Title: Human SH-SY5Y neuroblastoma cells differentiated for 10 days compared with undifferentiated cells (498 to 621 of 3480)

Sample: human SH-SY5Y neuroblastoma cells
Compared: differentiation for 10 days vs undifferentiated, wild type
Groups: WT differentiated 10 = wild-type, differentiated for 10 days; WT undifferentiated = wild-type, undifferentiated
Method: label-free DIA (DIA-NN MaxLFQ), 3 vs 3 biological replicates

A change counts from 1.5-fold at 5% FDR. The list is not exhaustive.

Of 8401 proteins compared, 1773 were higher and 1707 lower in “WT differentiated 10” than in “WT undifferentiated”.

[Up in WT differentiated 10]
{"gene_name": "SORBS2", "protein_id": "O94875", "fold_change": "3.6-fold", "replicates_agreeing": "3/3", "q": "2e-07"}
{"gene_name": "MICU3", "protein_id": "Q86XE3", "fold_change": "3.6-fold", "replicates_agreeing": "3/3", "q": "4e-06"}
{"gene_name": "SLC2A6", "protein_id": "Q9UGQ3", "fold_change": "3.5-fold", "replicates_agreeing": "3/3", "q": "9e-06"}
{"gene_name": "ALDH1L2", "protein_id": "Q3SY69", "fold_change": "3.5-fold", "replicates_agreeing": "3/3", "q": "5e-07"}
{"gene_name": "IGF2R", "protein_id": "P11717", "fold_change": "3.5-fold", "replicates_agreeing": "3/3", "q": "8e-08"}
{"gene_name": "CLYBL", "protein_id": "Q8N0X4", "fold_change": "3.5-fold", "replicates_agreeing": "3/3", "q": "1e-07"}
{"gene_name": "TMEM17", "protein_id": "Q86X19", "fold_change": "3.5-fold", "replicates_agreeing": "3/3", "q": "1e-06"}
{"gene_name": "SCARB2", "protein_id": "Q14108", "fold_change": "3.4-fold", "replicates_agreeing": "3/3", "q": "2e-07"}
{"gene_name": "TMEM268", "protein_id": "Q5VZI3", "fold_change": "3.4-fold", "replicates_agreeing": "3/3", "q": "2e-05"}
{"gene_name": "TMUB2", "protein_id": "Q71RG4", "fold_change": "3.4-fold", "replicates_agreeing": "3/3", "q": "1e-06"}
{"gene_name": "NT5DC3", "protein_id": "Q86UY8", "fold_change": "3.4-fold", "replicates_agreeing": "3/3", "q": "5e-07"}
{"gene_name": "PRKAB2", "protein_id": "O43741", "fold_change": "3.4-fold", "replicates_agreeing": "3/3", "q": "5e-06"}
{"gene_name": "EPHX4", "protein_id": "Q8IUS5", "fold_change": "3.4-fold", "replicates_agreeing": "3/3", "q": 0.005}
{"gene_name": "NQO1", "protein_id": "P15559", "fold_change": "3.4-fold", "replicates_agreeing": "3/3", "q": "9e-08"}
{"gene_name": "ATP7A", "protein_id": "Q04656", "fold_change": "3.4-fold", "replicates_agreeing": "3/3", "q": "5e-07"}
{"gene_name": "CACNA2D2", "protein_id": "Q9NY47", "fold_change": "3.4-fold", "replicates_agreeing": "3/3", "q": 0.0009}
{"gene_name": "RHOQ", "protein_id": "P17081", "fold_change": "3.4-fold", "replicates_agreeing": "3/3", "q": "3e-06"}
{"gene_name": "GDPGP1", "protein_id": "Q6ZNW5", "fold_change": "3.4-fold", "replicates_agreeing": "3/3", "q": "1e-07"}
{"gene_name": "PISD", "protein_id": "Q9UG56", "fold_change": "3.4-fold", "replicates_agreeing": "3/3", "q": "3e-07"}
{"gene_name": "OSMR", "protein_id": "Q99650", "fold_change": "3.4-fold", "replicates_agreeing": "3/3", "q": "8e-07"}
{"gene_name": "TMLHE", "protein_id": "Q9NVH6", "fold_change": "3.4-fold", "replicates_agreeing": "3/3", "q": "3e-07"}
{"gene_name": "AKAP12", "protein_id": "Q02952", "fold_change": "3.4-fold", "replicates_agreeing": "3/3", "q": "2e-07"}
{"gene_name": "SEMA4G", "protein_id": "Q9NTN9", "fold_change": "3.4-fold", "replicates_agreeing": "3/3", "q": "6e-06"}
{"gene_name": "TMEM135", "protein_id": "Q86UB9", "fold_change": "3.4-fold", "replicates_agreeing": "3/3", "q": "1e-05"}
{"gene_name": "SLC35D1", "protein_id": "Q9NTN3", "fold_change": "3.4-fold", "replicates_agreeing": "3/3", "q": 0.0003}
{"gene_name": "SLAIN1", "protein_id": "Q8ND83", "fold_change": "3.3-fold", "replicates_agreeing": "3/3", "q": "2e-06"}
{"gene_name": "RAB20", "protein_id": "Q9NX57", "fold_change": "3.3-fold", "replicates_agreeing": "3/3", "q": 0.0007}
{"gene_name": "CES2", "protein_id": "O00748", "fold_change": "3.3-fold", "replicates_agreeing": "3/3", "q": "6e-08"}
{"gene_name": "CLN3", "protein_id": "Q13286", "fold_change": "3.3-fold", "replicates_agreeing": "3/3", "q": "1e-07"}
{"gene_name": "TKT", "protein_id": "P29401", "fold_change": "3.3-fold", "replicates_agreeing": "3/3", "q": "6e-08"}
{"gene_name": "HABP4", "protein_id": "Q5JVS0", "fold_change": "3.3-fold", "replicates_agreeing": "3/3", "q": "7e-06"}
{"gene_name": "NADSYN1", "protein_id": "Q6IA69", "fold_change": "3.3-fold", "replicates_agreeing": "3/3", "q": "1e-06"}
{"gene_name": "IDH1", "protein_id": "O75874", "fold_change": "3.3-fold", "replicates_agreeing": "3/3", "q": "4e-08"}
{"gene_name": "NR0B1", "protein_id": "P51843", "fold_change": "3.3-fold", "replicates_agreeing": "3/3", "q": 0.0002}
{"gene_name": "FAH", "protein_id": "P16930", "fold_change": "3.3-fold", "replicates_agreeing": "3/3", "q": "9e-08"}
{"gene_name": "TMEM59", "protein_id": "Q9BXS4", "fold_change": "3.3-fold", "replicates_agreeing": "3/3", "q": "1e-07"}
{"gene_name": "SLC7A11", "protein_id": "Q9UPY5", "fold_change": "3.2-fold", "replicates_agreeing": "3/3", "q": "1e-05"}
{"gene_name": "TAPBP", "protein_id": "O15533", "fold_change": "3.2-fold", "replicates_agreeing": "3/3", "q": "4e-06"}
{"gene_name": "LMLN", "protein_id": "Q96KR4", "fold_change": "3.2-fold", "replicates_agreeing": "3/3", "q": "9e-05"}
{"gene_name": "MMAB", "protein_id": "Q96EY8", "fold_change": "3.2-fold", "replicates_agreeing": "3/3", "q": "2e-07"}
{"gene_name": "TOX2", "protein_id": "Q96NM4", "fold_change": "3.2-fold", "replicates_agreeing": "3/3", "q": "1e-06"}
{"gene_name": "HMOX1", "protein_id": "P09601", "fold_change": "3.2-fold", "replicates_agreeing": "3/3", "q": "1e-07"}
{"gene_name": "PRKAG2", "protein_id": "Q9UGJ0", "fold_change": "3.2-fold", "replicates_agreeing": "3/3", "q": "1e-07"}
{"gene_name": "IRF9", "protein_id": "Q00978", "fold_change": "3.2-fold", "replicates_agreeing": "3/3", "q": "2e-07"}

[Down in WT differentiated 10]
{"gene_name": "DSN1", "accession": "Q9H410", "fold_change": "4.9-fold", "replicates_agreeing": "3/3", "q": "7e-07"}
{"gene_name": "CCDC77", "accession": "Q9BR77", "fold_change": "4.9-fold", "replicates_agreeing": "3/3", "q": "2e-06"}
{"gene_name": "LOXL3", "accession": "P58215", "fold_change": "4.9-fold", "replicates_agreeing": "3/3", "q": "3e-06"}
{"gene_name": "RTN1", "accession": "Q16799", "fold_change": "4.8-fold", "replicates_agreeing": "2/2", "q": "9e-05"}
{"gene_name": "CIP2A", "accession": "Q8TCG1", "fold_change": "4.7-fold", "replicates_agreeing": "3/3", "q": "1e-07"}
{"gene_name": "ETS1", "accession": "P14921", "fold_change": "4.6-fold", "replicates_agreeing": "3/3", "q": "3e-07"}
{"gene_name": "ATAD2", "accession": "Q6PL18", "fold_change": "4.6-fold", "replicates_agreeing": "2/2", "q": "7e-05"}
{"gene_name": "SYNE3", "accession": "Q6ZMZ3", "fold_change": "4.5-fold", "replicates_agreeing": "3/3", "q": "6e-06"}
{"gene_name": "LGALS1", "accession": "P09382", "fold_change": "4.5-fold", "replicates_agreeing": "3/3", "q": "3e-08"}
{"gene_name": "NSL1", "accession": "Q96IY1", "fold_change": "4.4-fold", "replicates_agreeing": "3/3", "q": "1e-07"}
{"gene_name": "DSCC1", "accession": "Q9BVC3", "fold_change": "4.4-fold", "replicates_agreeing": "3/3", "q": "6e-06"}
{"gene_name": "NAV2", "accession": "Q8IVL1", "fold_change": "4.4-fold", "replicates_agreeing": "3/3", "q": "1e-08"}
{"gene_name": "MYLK", "accession": "Q15746", "fold_change": "4.4-fold", "replicates_agreeing": "3/3", "q": "5e-08"}
{"gene_name": "NASP", "accession": "P49321", "fold_change": "4.3-fold", "replicates_agreeing": "3/3", "q": "3e-07"}
{"gene_name": "CHTF8", "accession": "P0CG13", "fold_change": "4.3-fold", "replicates_agreeing": "2/2", "q": "4e-06"}
{"gene_name": "POLD1", "accession": "P28340", "fold_change": "4.3-fold", "replicates_agreeing": "3/3", "q": "5e-08"}
{"gene_name": "ARHGAP18", "accession": "Q8N392", "fold_change": "4.3-fold", "replicates_agreeing": "3/3", "q": "1e-08"}
{"gene_name": "TRIP13", "accession": "Q15645", "fold_change": "4.3-fold", "replicates_agreeing": "3/3", "q": "3e-08"}
{"gene_name": "HTRA1", "accession": "Q92743", "fold_change": "4.2-fold", "replicates_agreeing": "3/3", "q": "3e-07"}
{"gene_name": "CDC42EP3", "accession": "Q9UKI2", "fold_change": "4.2-fold", "replicates_agreeing": "3/3", "q": "3e-07"}
{"gene_name": "NAV3", "accession": "Q8IVL0", "fold_change": "4.2-fold", "replicates_agreeing": "2/2", "q": 0.0006}
{"gene_name": "SFRP1", "accession": "Q8N474", "fold_change": "4.2-fold", "replicates_agreeing": "3/3", "q": "2e-07"}
{"gene_name": "CCDC14", "accession": "Q49A88", "fold_change": "4.2-fold", "replicates_agreeing": "2/2", "q": "8e-06"}
{"gene_name": "STARD13", "accession": "Q9Y3M8", "fold_change": "4.1-fold", "replicates_agreeing": "3/3", "q": "1e-06"}
{"gene_name": "H1-2", "accession": "P16403", "fold_change": "4.1-fold", "replicates_agreeing": "3/3", "q": "3e-05"}
{"gene_name": "PDZRN3", "accession": "Q9UPQ7", "fold_change": "4.1-fold", "replicates_agreeing": "3/3", "q": "1e-06"}
{"gene_name": "FBLN1", "accession": "P23142", "fold_change": "4-fold", "replicates_agreeing": "3/3", "q": "4e-07"}
{"gene_name": "GPX1", "accession": "P07203", "fold_change": "4-fold", "replicates_agreeing": "3/3", "q": "4e-08"}
{"gene_name": "PLEKHG4", "accession": "Q58EX7", "fold_change": "4-fold", "replicates_agreeing": "3/3", "q": "6e-05"}
{"gene_name": "GJC1", "accession": "P36383", "fold_change": "4-fold", "replicates_agreeing": "3/3", "q": "5e-06"}
{"gene_name": "ARID5B", "accession": "Q14865", "fold_change": "4-fold", "replicates_agreeing": "3/3", "q": "5e-07"}
{"gene_name": "MELK", "accession": "Q14680", "fold_change": "3.9-fold", "replicates_agreeing": "3/3", "q": "9e-05"}
{"gene_name": "KCNMA1", "accession": "Q12791", "fold_change": "3.9-fold", "replicates_agreeing": "3/3", "q": "5e-07"}
{"gene_name": "MDC1", "accession": "Q14676", "fold_change": "3.9-fold", "replicates_agreeing": "3/3", "q": "9e-08"}
{"gene_name": "C3", "accession": "P01024", "fold_change": "3.9-fold", "replicates_agreeing": "3/3", "q": 0.0007}
{"gene_name": "MYL9", "accession": "P24844", "fold_change": "3.9-fold", "replicates_agreeing": "3/3", "q": 0.0001}
{"gene_name": "RPL22L1", "accession": "Q6P5R6", "fold_change": "3.9-fold", "replicates_agreeing": "3/3", "q": "9e-08"}
{"gene_name": "SERPINE1", "accession": "P05121", "fold_change": "3.8-fold", "replicates_agreeing": "3/3", "q": "8e-07"}
{"gene_name": "SSX2IP", "accession": "Q9Y2D8", "fold_change": "3.8-fold", "replicates_agreeing": "3/3", "q": "1e-06"}
{"gene_name": "GLI2", "accession": "P10070", "fold_change": "3.8-fold", "replicates_agreeing": "3/3", "q": "5e-05"}
{"gene_name": "SMTN", "accession": "P53814", "fold_change": "3.7-fold", "replicates_agreeing": "3/3", "q": "2e-07"}
{"gene_name": "PRKCH", "accession": "P24723", "fold_change": "3.7-fold", "replicates_agreeing": "2/2", "q": 0.003}
{"gene_name": "PLEKHO1", "accession": "Q53GL0", "fold_change": "3.7-fold", "replicates_agreeing": "3/3", "q": "2e-06"}
{"gene_name": "AEBP1", "accession": "Q8IUX7", "fold_change": "3.7-fold", "replicates_agreeing": "3/3", "q": "2e-06"}

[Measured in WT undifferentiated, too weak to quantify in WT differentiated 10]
{"gene": "NHSL2", "accession": "Q5HYW2", "replicates_detected": "3/3"}
{"gene": "SNRPB", "accession": "P14678", "replicates_detected": "3/3"}
{"gene": "ETAA1", "accession": "Q9NY74", "replicates_detected": "3/3"}
{"gene": "CPAP", "accession": "Q9HC77", "replicates_detected": "3/3"}
{"gene": "LANCL3", "accession": "Q6ZV70", "replicates_detected": "3/3"}
{"gene": "ITPRIPL1", "accession": "Q6GPH6", "replicates_detected": "3/3"}
{"gene": "ZNF770", "accession": "Q6IQ21", "replicates_detected": "3/3"}
{"gene": "FAM110A", "accession": "Q9BQ89", "replicates_detected": "3/3"}
{"gene": "COL1A2", "accession": "P08123", "replicates_detected": "3/3"}
{"gene": "CASP8AP2", "accession": "Q9UKL3", "replicates_detected": "3/3"}
{"gene": "RBL1", "accession": "P28749", "replicates_detected": "3/3"}
{"gene": "GCNT4", "accession": "Q9P109", "replicates_detected": "3/3"}
{"gene": "EFS", "accession": "O43281", "replicates_detected": "3/3"}
{"gene": "RAD54L", "accession": "Q92698", "replicates_detected": "3/3"}
{"gene": "ASIC1", "accession": "P78348", "replicates_detected": "3/3"}
{"gene": "BRCA2", "accession": "P51587", "replicates_detected": "3/3"}
{"gene": "NEK2", "accession": "P51955", "replicates_detected": "3/3"}
{"gene": "PROX1", "accession": "Q92786", "replicates_detected": "3/3"}
{"gene": "ITGB3BP", "accession": "Q13352", "replicates_detected": "3/3"}
{"gene": "STIL", "accession": "Q15468", "replicates_detected": "3/3"}
{"gene": "DOCK2", "accession": "Q92608", "replicates_detected": "3/3"}
{"gene": "SOX6", "accession": "P35712", "replicates_detected": "3/3"}
{"gene": "ARF1", "accession": "P84077", "replicates_detected": "3/3"}
{"gene": "SYP", "accession": "P08247", "replicates_detected": "3/3"}
{"gene": "ULBP2", "accession": "Q9BZM5", "replicates_detected": "3/3"}
{"gene": "PDE7A", "accession": "Q13946", "replicates_detected": "3/3"}
{"gene": "NPHP4", "accession": "O75161", "replicates_detected": "3/3"}
{"gene": "ALDH1A3", "accession": "P47895", "replicates_detected": "3/3"}
{"gene": "PTPRO", "accession": "Q16827", "replicates_detected": "3/3"}
{"gene": "SMAD9", "accession": "O15198", "replicates_detected": "3/3"}
{"gene": "IFNAR1", "accession": "P17181", "replicates_detected": "3/3"}
{"gene": "SPIN4", "accession": "Q56A73", "replicates_detected": "3/3"}
{"gene": "DNMT3B", "accession": "Q9UBC3", "replicates_detected": "3/3"}
{"gene": "OLFM2", "accession": "O95897", "replicates_detected": "3/3"}
{"gene": "NR1H2", "accession": "P55055", "replicates_detected": "3/3"}
{"gene": "PRDM8", "accession": "Q9NQV8", "replicates_detected": "3/3"}